Pseudomonas putida KT2440 isoprenol strain with CRISPRi of PP_0368, PP_0751 and PP_0812 versus control

Three genes are repressed by a CRISPR interference guide array in this isoprenol-producing Pseudomonas putida KT2440 strain: the acyl-CoA dehydrogenase PP_0368, the malate:quinone oxidoreductase mqo1 (PP_0751) and cyoA (PP_0812), a subunit of the cytochrome bo3 ubiquinol oxidase. Its whole-cell proteome is compared with the study's control strain.

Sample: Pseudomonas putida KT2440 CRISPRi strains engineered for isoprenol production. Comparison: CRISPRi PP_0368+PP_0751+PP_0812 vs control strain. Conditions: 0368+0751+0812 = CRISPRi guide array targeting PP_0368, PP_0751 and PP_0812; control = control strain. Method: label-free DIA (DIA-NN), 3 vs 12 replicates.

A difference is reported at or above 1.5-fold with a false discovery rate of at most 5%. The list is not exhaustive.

Of 1923 proteins compared, 110 were higher and 137 lower in “0368+0751+0812” than in “control”.

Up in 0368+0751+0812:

| gene name | protein id | protein name | factor | consistent replicates |
| --- | --- | --- | --- | --- |
| pntAA | A0A140FVX4 | proton-translocating NAD(P)(+) transhydrogenase | 33× | 3/3 |
| pntB | Q88RH4 | NAD(P) transhydrogenase subunit beta | 9.2× | 3/3 |
| cspD | Q88FS3 | Cold shock-like protein CspD | 8× | 3/3 |
| fumC-I | Q88PA6 | Fumarate hydratase class II | 7.7× | 3/3 |
| phnW | Q88KT0 | 2-aminoethylphosphonate--pyruvate transaminase | 6.6× | 3/3 |
| yfcH | Q88PV5 | Conserved protein with NAD(P)-binding Rossmann-fold domain | 6.3× | 3/3 |
| pvdM | Q88F85 | Dipeptidase | 6.1× | 3/3 |
| PP_2146 | Q88KZ3 | Helicase SNF2/RAD54 family | 5.4× | 2/2 |
| fpvA | Q88F81 | Outer membrane ferripyoverdine receptor FpvA, TonB-dependent | 5.3× | 3/3 |
| PP_2345 | Q88KE5 | PepSY domain-containing protein | 5.2× | 3/3 |
| bioH | Q88QX0 | Pimeloyl-[acp] methyl ester esterase | 4.9× | 3/3 |
| PP_4785 | Q88DN9 | Sel1 repeat family protein | 4.9× | 3/3 |
| PP_4362 | Q88EU1 | HPt domain-containing protein | 4.8× | 3/3 |
| pvdY | Q88F54 | Hydroxyproline acetylase | 4.7× | 3/3 |
| PP_3924 | Q88G02 | SCP2 domain-containing protein | 4.5× | 3/3 |
| ruvA | Q88NJ1 | Holliday junction branch migration complex subunit RuvA | 4.3× | 3/3 |
| ampD | Q88PQ9 | 1,6-anhydro-N-acetylmuramyl-L-alanine amidase AmpD | 4× | 3/3 |
| PP_4616 | Q88E52 | YebG family protein | 3.9× | 3/3 |
| PP_4555 | Q88EB1 | YCII-related domain-containing protein | 3.9× | 3/3 |
| cti | Q88KB4 | Esterified fatty acid cis/trans isomerase | 3.8× | 3/3 |
| PP_2792 | Q88J57 | DUF6285 domain-containing protein | 3.7× | 3/3 |
| PP_2380 | Q88KB0 | Transporter | 3.7× | 3/3 |
| PP_2144 | Q88KZ5 | Transcriptional regulator, TetR family | 3.7× | 3/3 |
| exbB | Q88C77 | Biopolymer transport protein ExbB | 3.4× | 3/3 |
| PP_2794 | Q88J55 | Oxidoreductase, short chain dehydrogenase/reductase family | 3.2× | 3/3 |
| phnX | Q88KT1 | Phosphonoacetaldehyde hydrolase | 3.2× | 3/3 |
| urtB | Q88DI3 | Urea ABC transporter | 3.1× | 3/3 |
| PP_4554 | Q88EB2 | Activator of Hsp90 ATPase homologue 1-like C-terminal domain-containing protein | 3.1× | 3/3 |
| PP_2793 | Q88J56 | Acyl-CoA dehydrogenase family protein | 3.1× | 3/3 |
| ndh | Q88Q70 | NADH dehydrogenase | 3× | 3/3 |
| ccoP-II | Q88F41 | Cbb3-type cytochrome c oxidase subunit | 3× | 3/3 |
| PP_2330 | Q88KG0 | ATP-grasp domain-containing protein | 2.9× | 3/3 |
| PP_1959 | Q88LH3 | Uncharacterized protein | 2.9× | 3/3 |
| PP_2791 | Q88J58 | Aminoglycoside phosphotransferase | 2.9× | 3/3 |
| cioA | Q88E17 | Ubiquinol oxidase subunit I, cyanide insensitive | 2.8× | 3/3 |
| PP_5651 | A0A140FWK1 | Uncharacterized protein | 2.8× | 3/3 |
| PP_2332 | Q88KF8 | Putative ATP-dependent zinc protease domain-containing protein | 2.7× | 3/3 |
| PP_4652 | Q88E16 | Membrane protein | 2.7× | 3/3 |
| ispF | Q88MF3 | 2-C-methyl-D-erythritol 2,4-cyclodiphosphate synthase | 2.7× | 3/3 |
| PP_1235 | Q88NH4 | thioredoxin-dependent peroxiredoxin | 2.7× | 3/3 |
| PP_2232 | Q88KQ8 | XRE family transcriptional regulator | 2.6× | 3/3 |
| PP_1236 | Q88NH3 | Glycine cleavage system transcriptional repressor | 2.5× | 3/3 |
| PP_1190 | Q88NL7 | DUF1456 family protein | 2.4× | 3/3 |
| PP_3704 | Q88GL7 | Uncharacterized protein | 2.4× | 3/3 |
| PP_4470 | Q88EJ2 | Transcriptional regulator (Arc domain-containing) | 2.4× | 3/3 |
| PP_1686 | Q88M88 | Glutathione peroxidase | 2.4× | 3/3 |
| PP_0913 | Q88PD7 | Imelysin-like domain-containing protein | 2.3× | 3/3 |
| cumA | Q88P19 | Multicopper oxidase | 2.3× | 3/3 |
| moaC | Q88NC0 | Cyclic pyranopterin monophosphate synthase | 2.3× | 3/3 |
| yqhD | Q88K01 | Alcohol dehydrogenase, NAD(P)-dependent | 2.3× | 3/3 |
| ccoO-I | Q88F48 | Cytochrome c oxidase subunit, cbb3-type | 2.3× | 3/3 |
| nudJ | Q88FS0 | Phosphatase NudJ | 2.2× | 3/3 |
| fadD-I | Q88EB7 | Long-chain-fatty-acid--CoA ligase | 2.2× | 3/3 |
| PP_4594 | Q88E72 | Cystathionine gamma-synthase | 2.2× | 3/3 |
| sspB | Q88N91 | ClpXP protease specificity-enhancing factor | 2.2× | 3/3 |
| PP_0747 | Q88PV1 | Hypoxanthine-guanine phosphoribosyltransferase | 2.2× | 3/3 |
| yhdX | Q88NB4 | Amino acid ABC transporter-permease subunit | 2.2× | 3/3 |
| PP_1635 | Q88MD8 | DNA-binding response regulator | 2.2× | 3/3 |
| orn | Q88DC5 | Oligoribonuclease | 2.2× | 3/3 |
| PP_4260 | Q88F39 | FixH family protein | 2.2× | 3/3 |
| yhjG | Q88DG8 | Uncharacterized protein YhjG | 2.2× | 3/3 |
| fadB | Q88L02 | Fatty acid oxidation complex subunit alpha | 2.1× | 3/3 |
| PP_2294 | Q88KJ6 | Uncharacterized protein | 2.1× | 3/3 |
| cheZ | Q88EW3 | Protein phosphatase CheZ | 2.1× | 3/3 |
| PP_4867 | Q88DF8 | Branched-chain amino acid ABC transporter, periplasmic amino acid-binding protein (BraC-like) | 2.1× | 3/3 |
| PP_5329 | Q88C54 | Phosphate-binding protein | 2.1× | 3/3 |
| ppc | Q88MR4 | Phosphoenolpyruvate carboxylase | 2× | 3/3 |
| PP_4345 | Q88EV7 | Transcriptional regulator, GntR family | 2× | 3/3 |
| PP_0544 | Q88QF0 | Arginine/agmatine antiporter | 2× | 3/3 |
| csrA | Q88G93 | Translational regulator CsrA | 2× | 3/3 |
| moeA | Q88L14 | Molybdopterin molybdenumtransferase | 2× | 3/3 |
| PP_3441 | Q88HB9 | BioF2-like acetyltransferase domain-containing protein | 2× | 3/3 |
| PP_2442 | Q88K50 | UPF0502 protein PP_2442 | 2× | 3/3 |
| pycB | Q88C37 | Pyruvate carboxylase subunit B | 1.9× | 3/3 |
| PP_1816 | Q88LW1 | Alcohol dehydrogenase, zinc-containing | 1.9× | 3/3 |
| PP_3705 | Q88GL6 | GAF domain-containing protein | 1.9× | 3/3 |
| rsmG | P0A124 | Ribosomal RNA small subunit methyltransferase G | 1.9× | 3/3 |
| PP_1633 | Q88ME0 | Quorum-sensing-regulated virulence factor | 1.9× | 3/3 |
| metW | Q88CT2 | Methionine biosynthesis protein MetW | 1.8× | 3/3 |
| PP_0333 | Q88R01 | Putative ATP-dependent zinc protease domain-containing protein | 1.8× | 3/3 |
| PP_1519 | Q88MQ1 | Lipoprotein | 1.8× | 3/3 |
| fadA | Q88L01 | 3-ketoacyl-CoA thiolase | 1.8× | 3/3 |
| PP_1498 | Q88MS1 | Lipoprotein | 1.8× | 3/3 |
| map | Q88MI1 | Methionine aminopeptidase | 1.8× | 3/3 |
| hemL | Q88DP0 | Glutamate-1-semialdehyde 2,1-aminomutase | 1.7× | 3/3 |
| PP_0591 | Q88QA3 | Adenine deaminase | 1.7× | 3/3 |
| PP_4817 | Q88DK8 | MaoC domain protein | 1.7× | 3/3 |
| hisF | Q88R41 | Imidazole glycerol phosphate synthase subunit HisF | 1.7× | 3/3 |
| eutB | Q88QF1 | Ethanolamine ammonia-lyase large subunit | 1.7× | 3/3 |
| hisB | Q88R45 | Imidazoleglycerol-phosphate dehydratase | 1.7× | 3/3 |
| artJ | Q88R52 | L-arginine ABC transporter-periplasmic binding subunit | 1.7× | 3/3 |
| PP_4203 | Q88F95 | Electron transfer flavoprotein-ubiquinone oxidoreductase | 1.6× | 3/3 |
| estB | Q88NB6 | Carboxylesterase 2 | 1.6× | 3/3 |
| regA | Q88PG2 | Photosynthetic apparatus regulatory protein RegA | 1.6× | 3/3 |
| pycA | Q88C36 | Pyruvate carboxylase subunit A | 1.6× | 3/3 |
| PP_5039 | Q88CZ0 | DUF924 domain-containing protein | 1.6× | 3/3 |
| mcpG | Q88N45 | Methyl-accepting chemotaxis protein McpG | 1.6× | 3/3 |
| gntT | Q88HE3 | D-gluconate transporter | 1.6× | 3/3 |
| atpH | Q88BX1 | ATP synthase subunit delta | 1.6× | 3/3 |
| sad-I | Q88K05 | NAD+-dependent succinate semialdehyde dehydrogenase | 1.6× | 3/3 |
| PP_4633 | Q88E35 | SMc04008-like domain-containing protein | 1.6× | 3/3 |
| PP_4969 | Q88D58 | DUF1090 domain-containing protein | 1.5× | 3/3 |
| xthA | Q88IV9 | Exodeoxyribonuclease III / apurinic/apyrimidinic endodeoxyribonuclease VI | 1.5× | 3/3 |
| pdxJ | Q88MY2 | Pyridoxine 5'-phosphate synthase | 1.5× | 3/3 |
| sthA | Q88KY8 | Soluble pyridine nucleotide transhydrogenase | 1.5× | 3/3 |
| PP_4570 | Q88E96 | Aspartyl/asparaginy/proline hydroxylase domain-containing protein | 1.5× | 3/3 |
| PP_4178 | Q88FC0 | Dienelactone hydrolase family protein | 1.5× | 3/3 |

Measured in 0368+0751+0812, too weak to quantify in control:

| gene | accession | description | replicates detected |
| --- | --- | --- | --- |
| PP_2379 | Q88KB1 | Cytochrome oxidase biogenesis protein | 3/3 |
| ribB | Q88QG4 | 3,4-dihydroxy-2-butanone 4-phosphate synthase | 3/3 |
| dppA-I | Q88PG8 | Dipeptide ABC transporter-periplasmic binding protein | 3/3 |

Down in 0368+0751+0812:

| gene name | accession | protein name | factor | consistent replicates |
| --- | --- | --- | --- | --- |
| pedE | Q88JH5 | Quinoprotein alcohol dehydrogenase PedE | 410× | 2/2 |
| cyoB | Q88PN6 | Cytochrome bo(3) ubiquinol oxidase subunit 1 | 120× | 2/2 |
| aldB-II | Q88JG9 | Aldehyde dehydrogenase | 66× | 2/2 |
| PP_5700 | A0A140FWQ2 | Ribosomal subunit interface protein | 49× | 3/3 |
| mqo1 | Q88PU7 | Probable malate:quinone oxidoreductase 1 | 43× | 3/3 |
| cyoA | Q88PN7 | Ubiquinol oxidase subunit 2 | 28× | 2/2 |
| PP_0368 | Q88QW6 | Acyl-CoA dehydrogenase | 18× | 2/2 |
| PP_3506 | Q88H59 | Magnesium chelatase, subunit ChII | 11× | 3/3 |
| PP_0144 | Q88RI5 | Metalloprotease, insulinase family | 8.3× | 2/2 |
| capB | Q88NV5 | Cold shock protein CapB | 8.2× | 3/3 |
| nicB | Q88FX8 | Nicotinate dehydrogenase subunit B | 8.1× | 3/3 |
| exbD | Q88C76 | Biopolymer transport protein ExbD | 7.1× | 2/2 |
| PP_1389 | Q88N27 | Oxaloacetate decarboxylase | 5.3× | 2/2 |
| pcm | Q88MF0 | Protein-L-isoaspartate O-methyltransferase | 5.2× | 3/3 |
| rlmD | Q88MB9 | 23S rRNA (uracil(1939)-C(5))-methyltransferase RlmD | 4.8× | 3/3 |
| aceA | Q88FI0 | Isocitrate lyase | 4.6× | 3/3 |
| holB | Q88LG7 | DNA polymerase III subunit delta' | 4.6× | 2/2 |
| pqqC | Q88QV6 | Pyrroloquinoline-quinone synthase | 4.5× | 3/3 |
| rseP | Q88MH3 | Zinc metalloprotease | 4.5× | 3/3 |
| sucC | Q88FB2 | Succinate--CoA ligase [ADP-forming] subunit beta | 4.4× | 3/3 |
| hexR | Q88P32 | HTH-type transcriptional regulator HexR | 4.3× | 3/3 |
| PP_4018 | Q88FR5 | Acetyltransferase, GNAT family | 4.2× | 2/2 |
| flgG | Q88ER8 | Flagellar basal-body rod protein FlgG | 4.1× | 3/3 |
| PP_2052 | Q88L83 | Bifunctional enzyme: sugar-phosphatase/mannitol-1-phosphate 5-dehydrogenase | 3.9× | 3/3 |
| PP_0375 | Q88QV9 | Prolyl oligopeptidase family protein | 3.8× | 3/3 |
| gcvP1 | Q88P65 | Glycine dehydrogenase (decarboxylating) 1 | 3.6× | 3/3 |
| sucD | Q88FB3 | Succinate--CoA ligase | 3.5× | 3/3 |
| asnB | Q88M25 | asparagine synthase (glutamine-hydrolyzing) | 3× | 2/2 |
| PP_2233 | Q88KQ7 | Hydrolase, isochorismatase family | 2.9× | 3/3 |
| lpdV | Q88EP9 | Dihydrolipoyl dehydrogenase | 2.9× | 3/3 |
| rpmA | Q88Q09 | Large ribosomal subunit protein bL27 | 2.9× | 3/3 |
| pqqB | Q88QV5 | Coenzyme PQQ synthesis protein B | 2.9× | 3/3 |
| PP_0596 | Q88Q98 | Omega-amino acid--pyruvate aminotransferase | 2.8× | 3/3 |
| opdH | Q88MZ9 | Tricarboxylate-specific outer membrane porin | 2.7× | 2/2 |
| kgtP | Q88N16 | Alpha-ketoglutarate permease | 2.7× | 3/3 |
| hpd | Q88HC7 | 4-hydroxyphenylpyruvate dioxygenase | 2.7× | 3/3 |
| deaD | Q88LR1 | ATP-dependent RNA helicase DeaD | 2.7× | 3/3 |
| mmsA-I | Q88Q97 | methylmalonate-semialdehyde dehydrogenase (CoA acylating) | 2.6× | 3/3 |
| rluB | A0A140FWP7 | Pseudouridine synthase | 2.6× | 3/3 |
| PP_2182 | Q88KV7 | ProQ/FinO domain-containing protein | 2.6× | 3/3 |
| PP_4856 | Q88DG9 | Bacterioferritin | 2.6× | 3/3 |
| PP_2220 | Q88KS0 | C4-type zinc finger protein, DksA/TraR family | 2.5× | 3/3 |
| lolB | Q88PX4 | Outer-membrane lipoprotein LolB | 2.4× | 3/3 |
| PP_4911 | Q88DB6 | ABC-type transport auxiliary lipoprotein component domain-containing protein | 2.4× | 3/3 |
| PP_2942 | Q88IQ7 | Response regulator | 2.3× | 3/3 |
| PP_5094 | Q88CT6 | Pyridoxal phosphate homeostasis protein | 2.3× | 2/2 |
| fadBA | Q88KS5 | 3-hydroxyacyl-CoA dehydrogenase type-2 | 2.3× | 3/3 |
| hmgC | Q88E49 | Maleylacetoacetate isomerase | 2.2× | 3/3 |
| PP_0615 | Q88Q80 | Branched-chain amino acid ABC transporter, ATP-binding protein | 2.2× | 3/3 |
| ydiJ | Q88EH0 | D-2-hydroxyglutarate dehydrogenase | 2.2× | 3/3 |
| mutL | Q88DD1 | DNA mismatch repair protein MutL | 2.2× | 3/3 |
| rpsC | Q88QM9 | Small ribosomal subunit protein uS3 | 2.1× | 3/3 |
| ptxS | Q88HH7 | HTH-type transcriptional regulator PtxS | 2.1× | 3/3 |
| ureC | Q88J04 | Urease subunit alpha | 2.1× | 3/3 |
| kguE | Q88HH8 | Epimerase | 2.1× | 3/3 |
| rbfA | Q88DV8 | Ribosome-binding factor A | 2.1× | 3/3 |
| cysQ | Q88R73 | 3'(2'),5'-bisphosphate nucleotidase CysQ | 2.1× | 3/3 |
| oprH | Q88NM2 | Outer membrane protein H1 | 2.1× | 3/3 |
| PP_2002 | Q88LD3 | Enzyme | 2× | 3/3 |
| hmgB | Q88E48 | fumarylacetoacetase | 2× | 3/3 |
| ppiC-II | Q88IC0 | Peptidyl-prolyl cis-trans isomerase C (Rotamase C) | 2× | 3/3 |
| PP_4983 | Q88D45 | Tryptophan 2-monooxygenase | 2× | 3/3 |
| spuB | Q88CJ7 | Glutamylpolyamine synthetase | 2× | 3/3 |
| PP_0820 | Q88PM9 | GCN5-related N-acetyltransferase | 1.9× | 3/3 |
| astA-II | Q88EI2 | Arginine N-succinyltransferase, subunit alpha | 1.9× | 3/3 |
| PP_2059 | Q88L76 | UPF0337 protein PP_2059 | 1.9× | 3/3 |
| fliD | Q88ES7 | Flagellar hook-associated protein 2 | 1.9× | 3/3 |
| lipA | Q88DM5 | Lipoyl synthase | 1.9× | 3/3 |
| acnA-I | Q88L24 | Aconitate hydratase | 1.9× | 3/3 |
| glpK | Q88NX8 | Glycerol kinase | 1.8× | 3/3 |
| rsgA | Q88DC4 | Small ribosomal subunit biogenesis GTPase RsgA | 1.8× | 3/3 |
| PP_3693 | Q88GM8 | Transcriptional regulator MvaT, P16 subunit | 1.8× | 3/3 |
| algC | Q88C93 | Phosphomannomutase/phosphoglucomutase | 1.8× | 3/3 |
| sucB | Q88FB0 | Dihydrolipoyllysine-residue succinyltransferase component of 2-oxoglutarate dehydrogenase complex | 1.8× | 3/3 |
| ygaU | Q88R76 | Regulator of murein cross-linking | 1.8× | 3/3 |
| pcaR | Q88N41 | Transcription regulatory protein (Pca regulon) | 1.7× | 3/3 |
| rpsJ | Q88QN6 | Small ribosomal subunit protein uS10 | 1.7× | 3/3 |
| rplD | Q88QN4 | Large ribosomal subunit protein uL4 | 1.7× | 3/3 |
| nuoE | Q88FH4 | NADH-quinone oxidoreductase subunit E | 1.7× | 3/3 |
| ruvB | Q88NJ0 | Holliday junction branch migration complex subunit RuvB | 1.7× | 3/3 |
| gcd | Q88MX4 | Quinoprotein glucose dehydrogenase | 1.7× | 3/3 |
| rplI | Q88DF1 | Large ribosomal subunit protein bL9 | 1.7× | 3/3 |
| PP_2128 | Q88L09 | CheV-like chemotaxis protein | 1.7× | 3/3 |
| sucA | Q88FA9 | oxoglutarate dehydrogenase (succinyl-transferring) | 1.7× | 3/3 |
| ribA | Q88QH1 | GTP cyclohydrolase-2 | 1.7× | 3/3 |
| rlmG | Q88E20 | Ribosomal RNA large subunit methyltransferase G | 1.7× | 3/3 |
| PP_0763 | Q88PT5 | Medium-chain-fatty-acid CoA ligase | 1.7× | 3/3 |
| ilvI | Q88DY8 | Acetolactate synthase | 1.7× | 3/3 |
| rpsT | Q88Q95 | Small ribosomal subunit protein bS20 | 1.7× | 3/3 |
| pabA | Q88QR8 | Aminodeoxychorismate synthase / para-aminobenzoate synthase multi-enzyme complex | 1.7× | 3/3 |
| algB | Q88RJ6 | Alginate biosynthesis transcriptional regulatory protein AlgB | 1.7× | 3/3 |
| PP_0017 | Q88RW2 | Transcriptional regulator | 1.7× | 3/3 |
| amaB | Q88CC3 | aldehyde dehydrogenase (NAD(+)) | 1.7× | 3/3 |
| kguK | Q88HH9 | 2-ketogluconokinase | 1.7× | 3/3 |
| mmsA-II | Q88E01 | methylmalonate-semialdehyde dehydrogenase (CoA acylating) | 1.6× | 3/3 |
| sdhB | Q88FA8 | Succinate dehydrogenase iron-sulfur subunit | 1.6× | 3/3 |
| spuC-II | Q88CJ8 | Polyamine:pyruvate transaminase | 1.6× | 3/3 |
| rhlE | Q88D48 | ATP-dependent RNA helicase RhlE | 1.6× | 3/3 |
| rplL | P0A157 | Large ribosomal subunit protein bL12 | 1.6× | 3/3 |
| PP_1503 | Q88MR6 | DUF4398 domain-containing protein | 1.6× | 3/3 |
| ltaE | Q88R13 | L-threonine aldolase | 1.6× | 3/3 |
| rpsQ | Q88QM6 | Small ribosomal subunit protein uS17 | 1.6× | 3/3 |
| ahpC | Q88K52 | Alkyl hydroperoxide reductase C | 1.6× | 3/3 |
| rpsG | Q88QN9 | Small ribosomal subunit protein uS7 | 1.6× | 3/3 |
| thiC | Q88DA5 | Phosphomethylpyrimidine synthase | 1.6× | 3/3 |
| rplE | Q88QM3 | Large ribosomal subunit protein uL5 | 1.6× | 3/3 |
| ghrB | Q88NF1 | 2-ketoaldonate reductase / hydroxypyruvate/glyoxylate reductase | 1.6× | 3/3 |
| yiaD | Q88PS5 | OmpA/MotB domain-containing protein | 1.6× | 3/3 |
| ybiT | Q88IR3 | ATP-binding component of a transport system | 1.6× | 3/3 |
| PP_2189 | Q88KV0 | DUF883 domain-containing protein | 1.6× | 3/3 |
| PP_5322 | Q88C61 | Metal ion transporter | 1.6× | 3/3 |
| PP_0088 | Q88RP1 | Alkanal monooxygenase | 1.6× | 3/3 |
| rpsK | P59374 | Small ribosomal subunit protein uS11 | 1.6× | 3/3 |
| phoP | Q88NM1 | Two component system DNA-binding transcriptional dual regulator | 1.5× | 3/3 |
| bktB | Q88GH0 | Beta-ketothiolase BktB | 1.5× | 3/3 |
| rpsE | Q88QL8 | Small ribosomal subunit protein uS5 | 1.5× | 3/3 |
| rpsL | Q88QP0 | Small ribosomal subunit protein uS12 | 1.5× | 3/3 |
| lon-II | Q88KI8 | Lon protease | 1.5× | 3/3 |
| rplK | Q88QP5 | Large ribosomal subunit protein uL11 | 1.5× | 3/3 |
| nrdA | Q88NM8 | Ribonucleoside-diphosphate reductase | 1.5× | 3/3 |
| rpsA | Q88M03 | 30S ribosomal protein S1 | 1.5× | 3/3 |
| rplS | Q88MV3 | Large ribosomal subunit protein bL19 | 1.5× | 3/3 |
| fruK | Q88PQ4 | Phosphofructokinase | 1.5× | 3/3 |
| fliC | Q88ES5 | Flagellin | 1.5× | 3/3 |
| rpmH | P0A161 | Large ribosomal subunit protein bL34 | 1.5× | 3/3 |
| argJ | P59612 | Arginine biosynthesis bifunctional protein ArgJ | 1.5× | 3/3 |
| opgH | Q88D04 | Glucans biosynthesis glucosyltransferase H | 1.5× | 3/3 |
| PP_2215 | Q88KS4 | Acetyl-CoA acetyltransferase | 1.5× | 3/3 |
| rpsD | Q88QL2 | Small ribosomal subunit protein uS4 | 1.5× | 3/3 |
| nrdB | Q88NN0 | Ribonucleoside-diphosphate reductase subunit beta | 1.5× | 3/3 |

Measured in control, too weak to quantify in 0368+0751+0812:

| gene | protein id | protein | replicates detected |
| --- | --- | --- | --- |
| PP_1399 | Q88N17 | Heme utilization protein | 12/12 |
| PP_2663 | Q88JI6 | GfdT protein | 12/12 |
| PP_2662 | Q88JI7 | Porin domain-containing protein | 11/12 |
| PP_2668 | Q88JI1 | ABC efflux transporter, ATP-binding protein | 12/12 |
| agmR | Q88JI4 | Glycerol metabolism activator | 11/12 |
| PP_2666 | Q88JI3 | Rhodanese domain-containing protein | 12/12 |
| PP_4377 | Q88ES6 | Flagellin FlaG | 11/12 |

Mqo1, PP_0368 and the bo3 oxidase subunits CyoA and CyoB all fall many-fold, matching the guide targets. The membrane transhydrogenase PntAA/PntB and fumarase FumC-I rise, while the alcohol dehydrogenase PedE and aldehyde dehydrogenase AldB-II decrease strongly. Ribosomal proteins are somewhat lower overall, which may reflect slower growth.